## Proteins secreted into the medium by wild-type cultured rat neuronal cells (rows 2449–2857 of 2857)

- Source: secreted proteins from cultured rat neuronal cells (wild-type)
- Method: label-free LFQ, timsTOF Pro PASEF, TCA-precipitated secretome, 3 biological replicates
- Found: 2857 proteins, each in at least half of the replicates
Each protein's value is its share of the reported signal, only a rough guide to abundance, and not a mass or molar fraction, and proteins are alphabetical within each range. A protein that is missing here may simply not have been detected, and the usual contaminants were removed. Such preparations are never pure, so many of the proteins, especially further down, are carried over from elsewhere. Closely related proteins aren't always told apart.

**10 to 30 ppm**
- Abcb11 – Bile salt export pump
- Abcf1 – ATP-binding cassette sub-family F member 1
- Acaa2 – 3-ketoacyl-CoA thiolase, mitochondrial
- Adam23 – ADAM metallopeptidase domain 23
- Adap1 – ArfGAP with dual PH domains 1
- Adi1 – Acireductone dioxygenase
- Adnp – Activity-dependent neuroprotector homeobox protein
- Ak2 – Adenylate kinase 2, mitochondrial
- Akap13 – A-kinase anchor protein 13
- Aldh3a2 – Aldehyde dehydrogenase family 3 member A2
- Amdhd2 – N-acetylglucosamine-6-phosphate deacetylase
- Anapc7 – Anaphase promoting complex subunit 7
- Ankrd13d – Ankyrin repeat domain 13D
- Appl2 – DCC-interacting protein 13-beta
- Arfgap2 – ADP-ribosylation factor GTPase-activating protein 2
- Arfgap3 – ADP-ribosylation factor GTPase-activating protein 3
- Arfgef2/Arfgef1 – Brefeldin A-inhibited guanine nucleotide-exchange protein 2
- Arfip2 – Arfaptin-2
- Arhgap28 – Rho GTPase activating protein 28
- Arhgap35 – Rho GTPase-activating protein 35
- Arl6 – ADP-ribosylation factor-like protein 6
- Armc6 – Armadillo repeat containing 6
- Arrb2 – Beta-arrestin-2
- Ascc3 – Activating signal cointegrator 1 complex subunit 3
- Asmtl – Acetylserotonin O-methyltransferase-like
- Asun
- Atg7 – Ubiquitin-like modifier-activating enzyme ATG7
- Atp6v1d – V-type proton ATPase subunit D
- B3gnt8 – Hexosyltransferase
- B4galt1 – Beta-1,4-galactosyltransferase
- Bag2 – BAG family molecular chaperone regulator 2
- Bag5 – BAG family molecular chaperone regulator 5
- Banf1 – Barrier-to-autointegration factor
- Bcl2l13 – Bcl2-like 13
- Bmpr2 – Receptor protein serine/threonine kinase
- Bzw2 – eIF5-mimic protein 1
- C10h17orf75 – Similar to human chromosome 17 open reading frame 75
- Ca2 – Carbonic anhydrase 2
- Cab39l – Calcium binding protein 39-like
- Calm3/Calm2/Calm1 – Calmodulin-3
- Camk1 – Calcium/calmodulin-dependent protein kinase type 1
- Capg – Macrophage-capping protein
- Cbfb – Core-binding factor subunit beta
- Cbx1 – Chromobox 1
- Ccdc50 – Coiled-coil domain-containing protein 50
- Ccm2 – CCM2 scaffold protein
- Ccnd1 – G1/S-specific cyclin-D1
- Cdc23 – Cell division cycle protein 23 homolog
- Cdc40 – Pre-mRNA-processing factor 17
- Cdc5l – Cell division cycle 5-like protein
- Cdk16 – Cyclin-dependent kinase 16
- Cdkn2aip – CDKN2A-interacting protein
- Cep170 – Centrosomal protein 170
- Cfap20 – Cilia and flagella associated protein 20
- Cgref1 – Cell growth regulator with EF hand domain protein 1
- Chst1 – Carbohydrate sulfotransferase 1
- Ciao1 – Probable cytosolic iron-sulfur protein assembly protein CIAO1
- Cit – Citron rho-interacting kinase
- Ckap4 – Cytoskeleton-associated protein 4
- Cldn3 – Claudin-3
- Clpb – Mitochondrial disaggregase
- Cmas – N-acylneuraminate cytidylyltransferase
- Cnot10 – CCR4-NOT transcription complex subunit 10
- Col16a1 – Collagen type XVI alpha 1 chain
- Copz1 – Coatomer subunit zeta
- Copz2 – Coatomer subunit zeta
- Coro2b – Coronin
- Cpd – Carboxypeptidase D
- Cpne7 – Copine-7
- Crip2 – Cysteine-rich protein 2
- Crlf3 – Cytokine receptor-like factor 3
- Ctbp2 – C-terminal-binding protein 2
- Ctr9 – RNA polymerase-associated protein CTR9 homolog
- Cwc27 – Spliceosome-associated protein CWC27 homolog
- Cyb5r4 – Cytochrome b5 reductase 4
- Ddx19a – RNA helicase
- Dhx29 – ATP-dependent RNA helicase DHX29
- Dip2a – Disco-interacting protein 2 homolog A
- Dis3l2 – DIS3-like exonuclease 2
- Dmxl2 – Dmx-like 2
- Dnajb2 – LOC689593 protein
- Dnmt1 – DNA (cytosine-5)-methyltransferase 1
- Dnttip2 – Deoxynucleotidyltransferase, terminal, interacting protein 2
- Dop1a – DOP1 leucine zipper like protein A
- Dop1b – DOP1 leucine zipper like protein B
- Dtymk – dTMP kinase
- Dus3l – tRNA-dihydrouridine(47) synthase [NAD(P)(+)]-like
- Dynlt3 – Dynein light chain Tctex-type 3
- Eef1e1
- Elp3 – Elongator complex protein 3
- Emilin1 – Elastin microfibril interfacer 1
- Endod1 – Endonuclease domain containing 1
- Epb41l5 – Band 4.1-like protein 5
- Ephb2 – Receptor protein-tyrosine kinase
- Epm2aip1 – EPM2A interacting protein 1
- Evl – Ena/VASP-like protein
- Exoc6b – Exocyst complex component
- Fahd1 – Oxaloacetate tautomerase FAHD1, mitochondrial
- Fbxl16 – F-box/LRR-repeat protein 16
- Fbxo22 – F-box protein 22
- Fcho2 – F-BAR domain only protein 2
- Fcsk – Fucose kinase
- Fnbp1l – Formin-binding protein 1-like
- Fsip2 – Fibrous sheath-interacting protein 2
- Fyb1 – FYN-binding protein 1
- Galnt10 – Polypeptide N-acetylgalactosaminyltransferase 10
- Gemin5 – Gem-associated protein 5
- Gga3 – ADP-ribosylation factor-binding protein GGA3
- Glud1 – Glutamate dehydrogenase 1, mitochondrial
- Glul – Glutamine synthetase
- Gnaz – Guanine nucleotide-binding protein G(z) subunit alpha
- Golga7 – Golgin subfamily A member 7
- Golim4 – Golgi integral membrane protein 4
- Gpkow – G-patch domain and KOW motifs-containing protein
- Grk5 – G protein-coupled receptor kinase 5
- Grpel1 – GrpE protein homolog 1, mitochondrial
- Gstt1 – Glutathione S-transferase theta-1
- Gstt2 – Glutathione S-transferase theta-2
- Gucy1b1 – Guanylate cyclase soluble subunit beta-1
- Gxylt1 – Glucoside xylosyltransferase 1
- Hat1 – Histone acetyltransferase type B catalytic subunit
- Hbs1l – HBS1-like protein
- Hdgfl2 – Hepatoma-derived growth factor-related protein 2
- Heatr3 – HEAT repeat-containing protein 3
- Hif1an – Hypoxia inducible factor 1 subunit alpha inhibitor
- Hnrnph3 – Heterogeneous nuclear ribonucleoprotein H3
- Hpcal1 – Hippocalcin-like protein 1
- Hspa14 – Heat shock 70 kDa protein 14
- Htatsf1 – 17S U2 SnRNP complex component HTATSF1
- Hyi – Hydroxypyruvate isomerase
- Ica1 – Islet cell autoantigen 1
- Idh2 – Isocitrate dehydrogenase [NADP], mitochondrial
- Idh3g – Isocitrate dehydrogenase [NAD] subunit gamma 1, mitochondrial
- Ifngr1 – Interferon gamma receptor 1
- Il10rb – Tissue factor
- Inppl1 – Phosphatidylinositol 3,4,5-trisphosphate 5-phosphatase 2
- Ints3 – Integrator complex subunit 3
- Irf2bpl – Probable E3 ubiquitin-protein ligase IRF2BPL
- Itsn1 – Intersectin-1
- Iws1 – Protein IWS1 homolog
- Jmjd6 – Bifunctional arginine demethylase and lysyl-hydroxylase JMJD6
- Keap1 – Kelch-like ECH-associated protein 1
- Kif13b – Kinesin-like protein
- Kif2a – Kinesin-like protein KIF2A
- Kif3a – Kinesin-like protein
- Larp7 – La-related protein 7
- Lcp1 – Lymphocyte cytosolic protein 1
- Ldhb – L-lactate dehydrogenase B chain
- Lin7c – Protein lin-7 homolog C
- Lmnb2 – Lamin B2
- Lrrc3 – Leucine-rich repeat-containing protein 3
- Lrrc40 – Leucine rich repeat containing 40
- Lrrc8c – Volume-regulated anion channel subunit LRRC8C
- Lrrfip2 – Leucine-rich repeat flightless-interacting protein 2
- Ltn1 – E3 ubiquitin-protein ligase listerin
- Luc7l3 – Luc7-like protein
- Lyn – Tyrosine-protein kinase Lyn
- Lzic – Protein LZIC
- Mad2l1 – Mitotic spindle assembly checkpoint protein MAD2A
- Madd – MAP kinase-activating death domain protein
- Man1a2 – alpha-1,2-Mannosidase
- Man1b1 – Endoplasmic reticulum mannosyl-oligosaccharide 1,2-alpha-mannosidase
- Man2b2 – Alpha-mannosidase
- Man2c1 – Alpha-mannosidase 2C1
- Manf – Mesencephalic astrocyte-derived neurotrophic factor
- Map2k3 – mitogen-activated protein kinase kinase
- Map3k20 – Mitogen-activated protein kinase kinase kinase 20
- Map4k5 – Mitogen-activated protein kinase kinase kinase kinase
- Mavs – Mitochondrial antiviral-signaling protein
- Mbtps1 – Membrane-bound transcription factor site-1 protease
- Mcm3 – DNA helicase
- Mettl1 – tRNA (guanine(46)-N(7))-methyltransferase
- Mix23 – Protein MIX23
- Mki67 – Marker of proliferation Ki-67
- Mpdz – Multiple PDZ domain protein
- Mta1 – Metastasis-associated protein MTA1
- Mtcl3 – MTCL family member 3
- Mtdh – Protein LYRIC
- Mvk – Mevalonate kinase
- Naaa – N-acylethanolamine-hydrolyzing acid amidase
- Nadsyn1 – Glutamine-dependent NAD(+) synthetase
- Napb – Beta-soluble NSF attachment protein
- Nasp – Nuclear autoantigenic sperm protein
- Nat10 – RNA cytidine acetyltransferase
- Nefh – Neurofilament heavy polypeptide
- Nelfb – Negative elongation factor complex member B
- Nhp2
- Nol7 – Nucleolar protein 7
- Npr2 – Atrial natriuretic peptide receptor 2
- Nrg2 – Pro-neuregulin-2, membrane-bound isoform
- Nudt1 – Oxidized purine nucleoside triphosphate hydrolase
- Nufip2 – Nuclear FMR1 interacting protein 2
- Nup205 – Nucleoporin 205
- Nup214 – Nucleoporin 214
- Nup50 – Nuclear pore complex protein Nup50
- Ogfod1 – Prolyl 3-hydroxylase OGFOD1
- Olfm2 – Noelin-2
- Os9 – Protein OS-9
- Oxr1 – Oxidation resistance protein 1
- Pacs2 – Phosphofurin acidic cluster sorting protein 2
- Palm – Paralemmin-1
- Pard3 – Partitioning defective 3 homolog
- Parp10 – Poly [ADP-ribose] polymerase
- Parp12 – Protein mono-ADP-ribosyltransferase PARP12
- Parp14 – Poly [ADP-ribose] polymerase
- Pcdhb19
- Pdia4 – Protein disulfide-isomerase A4
- Pdxdc1 – Pyridoxal-dependent decarboxylase domain-containing protein 1
- Pfdn1 – Prefoldin subunit 1
- Pi4kb – Phosphatidylinositol 4-kinase beta
- Pik3r1 – Phosphatidylinositol 3-kinase regulatory subunit alpha
- Pinlyp – Phospholipase A2 inhibitor and Ly6/Plaur domain containing
- Pithd1
- Plxna3 – Plexin-A3
- Plxnd1 – Plexin-D1
- Pno1 – RNA-binding protein PNO1
- Pold2 – DNA polymerase delta subunit 2
- Polr3c – DNA-directed RNA polymerase III subunit RPC3
- Pon2 – Serum paraoxonase/arylesterase 2
- Por – NADPH--cytochrome P450 reductase
- Ppie – Peptidyl-prolyl cis-trans isomerase E
- Ppp1r8
- Ppp1r9b – Neurabin-2
- Ppp2cb – Serine/threonine-protein phosphatase 2A catalytic subunit beta isoform
- Ppp2r1b – Serine/threonine-protein phosphatase 2A 65 kDa regulatory subunit A beta isoform
- Ppp2r2d – Serine/threonine-protein phosphatase 2A 55 kDa regulatory subunit B delta isoform
- Ppp3cb – Serine/threonine-protein phosphatase 2B catalytic subunit beta isoform
- Ppp4r1 – Serine/threonine-protein phosphatase 4 regulatory subunit 1
- Ppp4r3a – Protein phosphatase 4, regulatory subunit 3A
- Prim2 – DNA primase large subunit
- Prkar2b – cAMP-dependent protein kinase type II-beta regulatory subunit
- Prkcd – Protein kinase C delta type
- Prp4k – Serine/threonine-protein kinase PRP4 homolog
- Prpf31 – U4/U6 small nuclear ribonucleoprotein Prp31
- Prpf6 – Pre-mRNA-processing factor 6
- Prune1 – Exopolyphosphatase PRUNE1
- Ptprm – Protein-tyrosine-phosphatase
- Q71DI1 – Dermcidin
- Qng1 – Queuosine 5'-phosphate N-glycosylase/hydrolase
- Qtrtd1 – Queuine tRNA-ribosyltransferase subunit QTRTD1
- Rab18 – Ras-related protein Rab-18
- Rab33a – small monomeric GTPase
- Rab3gap2 – Rab3 GTPase-activating protein non-catalytic subunit
- Rab8b – Ras-related protein Rab-8B
- Rabl6 – RAB, member RAS oncogene family-like 6
- Rbm25l1
- Rbm39 – RNA-binding protein 39
- Rcc1 – Regulator of chromosome condensation 1
- Rcn1 – Reticulocalbin-1
- Rexo2 – Oligoribonuclease, mitochondrial
- Rheb – GTP-binding protein Rheb
- Ripk3 – Receptor-interacting serine/threonine-protein kinase 3
- Rmc1 – Regulator of MON1-CCZ1 complex
- Rnf113a2 – Ring finger protein 113A2
- Rnf149 – Ring finger protein 149
- Rpia – Ribose-5-phosphate isomerase
- Rpn2 – Dolichyl-diphosphooligosaccharide--protein glycosyltransferase subunit 2
- Rpp40 – Ribonuclease P protein subunit p40
- Rptor – Regulatory associated protein of MTOR, complex 1
- Rragc – Ras-related GTP-binding protein
- Rrm2 – Ribonucleoside-diphosphate reductase subunit M2
- Rsl1d1 – Ribosomal L1 domain-containing protein 1
- RT1-CE11 – RT1 class I, CE10
- S100a1 – Protein S100-A1
- Sacm1l – Phosphatidylinositol-3-phosphatase SAC1
- Samhd1 – Deoxynucleoside triphosphate triphosphohydrolase SAMHD1
- Sart1 – U4/U6.U5 tri-snRNP-associated protein 1
- Scyl3 – SCY1 like pseudokinase 3
- Sdc4 – Syndecan-4
- Sema4b – Semaphorin 4B
- Sema6b – Semaphorin-6B
- Septin10 – Septin-10
- Serpine2 – Glia-derived nexin
- Sgsm3 – Small G protein signaling modulator 3
- Sh2d3c – SH2 domain containing 3C
- Sh3bgrl – SH3 domain-binding glutamic acid-rich-like protein
- Sil1 – Nucleotide exchange factor SIL1
- Sin3a – Paired amphipathic helix protein Sin3a
- Slc1a5 – Neutral amino acid transporter B(0)
- Slc38a10 – Solute carrier family 38 member 10
- Slc6a6 – Sodium- and chloride-dependent taurine transporter
- Smarca5
- Smyd5 – Protein-lysine N-trimethyltransferase SMYD5
- Snrk – SNF-related serine/threonine-protein kinase
- Snx17 – Sorting nexin-17
- Snx5 – Sorting nexin-5
- Snx7 – RCG28719
- Sos1 – SOS Ras/Rac guanine nucleotide exchange factor 1
- Srp19 – Signal recognition particle 19 kDa protein
- Srp68 – Signal recognition particle subunit SRP68
- Stag2 – Cohesin subunit SA
- Stam2 – Signal transducing adapter molecule 2
- Stfa2l3
- Stx12 – Syntaxin-12
- Stx4 – Syntaxin-4
- Tbc1d13 – TBC1 domain family member 13
- Tbc1d17
- Tbc1d24 – TBC1 domain family member 24
- Tfpi – Tissue factor pathway inhibitor
- Tgfbi – Transforming growth factor-beta-induced protein ig-h3
- Tmod3
- Tom1l2 – Target of myb1 like 2 membrane trafficking protein
- Tomm70 – Mitochondrial import receptor subunit TOM70
- Trap1 – Heat shock protein 75 kDa, mitochondrial
- Trappc1 – Trafficking protein particle complex subunit 1
- Trappc10 – Trafficking protein particle complex subunit 10
- Trappc6b – Trafficking protein particle complex subunit 6B
- Trim33 – E3 ubiquitin-protein ligase TRIM33
- Trim5 – Tripartite motif-containing 5
- Trmt1 – tRNA (guanine(26)-N(2))-dimethyltransferase
- Trpc3 – Short transient receptor potential channel 3
- Ttc27 – Tetratricopeptide repeat protein 27
- Ttc7b – Tetratricopeptide repeat domain 7B
- Ttl – Tubulin--tyrosine ligase
- Txndc16 – Thioredoxin domain containing 16
- Txnl4a – Thioredoxin-like protein
- Uap1 – UDP-N-acetylglucosamine pyrophosphorylase 1
- Ube2a – Ubiquitin-conjugating enzyme E2A
- Upf1 – Regulator of nonsense transcripts 1
- Usp12/Usp46 – Ubiquitin carboxyl-terminal hydrolase 12
- Vamp2/Vamp3 – Vesicle-associated membrane protein 2
- Vps18 – Vacuolar protein sorting-associated protein 18 homolog
- Vps28 – Vacuolar protein sorting-associated protein 28 homolog
- Vps33b – Vacuolar protein sorting-associated protein 33B
- Wasf2 – Wiskott-Aldrich syndrome protein family member
- Wdr43 – WD repeat-containing protein 43
- Wdr7 – WD repeat-containing protein 7
- Wdr91 – WD repeat-containing protein 91
- Wfdc2 – WAP four-disulfide core domain protein 2
- Wls – Protein wntless homolog
- Xpot
- Xpr1 – Solute carrier family 53 member 1
- Xxylt1 – Xyloside xylosyltransferase 1
- Xylt2 – Xylosyltransferase 2
- Ythdc1 – YTH domain-containing protein 1
- Zc3h4 – Zinc finger CCCH-type containing 4
- Zfp428 – Zinc finger protein 428
- Znf622 – Cytoplasmic 60S subunit biogenesis factor ZNF622
- Znf830 – Zinc finger protein 830
- Zranb2 – Zinc finger Ran-binding domain-containing protein 2
- Zwilch – Protein zwilch

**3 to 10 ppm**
- Adcy6 – Adenylate cyclase type 6
- Atp11c – Phospholipid-transporting ATPase
- Cadps
- Camsap1 – Calmodulin-regulated spectrin-associated protein 1
- Ccdc91 – Coiled-coil domain-containing protein 91
- Cdc73 – Parafibromin
- Cdh1 – Cadherin-1
- Cdk5r2 – Cyclin-dependent kinase 5 regulatory subunit 2
- Cep76 – Centrosomal protein of 76 kDa
- Chmp6 – Charged multivesicular body protein 6
- Chrna7 – Neuronal acetylcholine receptor subunit alpha-7
- Cog3 – Conserved oligomeric Golgi complex subunit 3
- Cxadr – Coxsackievirus and adenovirus receptor homolog
- Dgcr2 – Integral membrane protein DGCR2/IDD
- Dmd – Dystrophin
- Dock7 – Dedicator of cytokinesis 7
- Edc4 – Enhancer of mRNA-decapping protein 4
- Eef1akmt1 – EEF1A lysine methyltransferase 1
- Eif2ak2 – Interferon-induced, double-stranded RNA-activated protein kinase
- Eml3 – Echinoderm microtubule-associated protein-like 3
- ENSRNOG00000067894 – Ig-like domain-containing protein
- Exosc10 – Exosome complex component 10
- Exosc2 – Exosome complex component RRP4
- Galk2 – N-acetylgalactosamine kinase
- Gucy1a1 – Guanylate cyclase soluble subunit alpha-1
- Immt – MICOS complex subunit Mic60
- Itgav – Integrin subunit alpha V
- Lhpp – Phospholysine phosphohistidine inorganic pyrophosphate phosphatase
- Loxl3 – Lysyl oxidase homolog
- Lrrc1 – Leucine-rich repeat-containing protein 1
- Lsm14a – Lsm14a protein
- Luc7l
- Lum – Lumican
- Map2 – Microtubule-associated protein 2
- Mcm4 – DNA replication licensing factor MCM4
- Mmp2 – 72 kDa type IV collagenase
- Myh11 – Myosin-11
- Naxd – ATP-dependent (S)-NAD(P)H-hydrate dehydratase
- Ndst1 – Bifunctional heparan sulfate N-deacetylase/N-sulfotransferase 1
- Nudt19 – Acyl-coenzyme A diphosphatase NUDT19
- Ogdh/Ogdhl – 2-oxoglutarate dehydrogenase complex component E1
- Pip5k1c – Phosphatidylinositol 4-phosphate 5-kinase type-1 gamma
- Plin3 – Perilipin
- Psmg4 – Psmg4 protein
- Ptpn12 – Protein-tyrosine-phosphatase
- Pts – 6-pyruvoyl tetrahydrobiopterin synthase
- Rbm15 – RNA-binding protein 15
- Reps1 – RALBP1 associated Eps domain containing 1
- Rgs19 – Regulator of G-protein signaling 19
- Rsf1 – Remodeling and spacing factor 1
- Serpinb1a – Leukocyte elastase inhibitor A
- Sftpd – Pulmonary surfactant-associated protein D
- Slit2 – Slit homolog 2 protein
- Snf8 – Vacuolar-sorting protein SNF8
- Ssu72 – RNA polymerase II subunit A C-terminal domain phosphatase SSU72
- Sumf1 – Formylglycine-generating enzyme
- Surf4 – Surfeit locus protein 1
- Tbc1d22b – TBC1 domain family, member 22B
- Tbcc – Tubulin folding cofactor C
- Tenm2 – Teneurin-2
- Tpsab1 – Tryptase
- Tspan15 – Tetraspanin
- Txndc17 – Thioredoxin domain-containing protein 17
- Ubr2 – E3 ubiquitin-protein ligase
- Wdr59 – WD repeat domain 59

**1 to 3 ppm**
- RT1-CE5 – MHC class I protein
- Tanc1 – Protein TANC1: known location: postsynaptic density
- Tmem30a – Cell cycle control protein 50A: known location: membrane and Golgi